Uncharacterized protein (C4BPA), Gallus gallus

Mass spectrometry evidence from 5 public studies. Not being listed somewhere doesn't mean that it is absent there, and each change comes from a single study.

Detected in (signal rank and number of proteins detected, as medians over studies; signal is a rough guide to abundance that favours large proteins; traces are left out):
• bursa of Fabricius (Gallus gallus with Reticuloendotheliosis virus) [#1400 of 5600 (1 study)]
• midbrain [#2900 of 5800 (1 study)]
• DT40 cells [#3600 of 6100 (1 study)]
• chondrogenic micromass culture [#3600 of 5900 (1 study)]

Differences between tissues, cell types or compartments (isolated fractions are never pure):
• migrasomes (collagen) vs cell body, in Gallus gallus embryo cells: 2.3x higher (n=3)
• migrasomes (trypsin) vs cell body, in Gallus gallus embryo cells: 2.2x higher (n=2)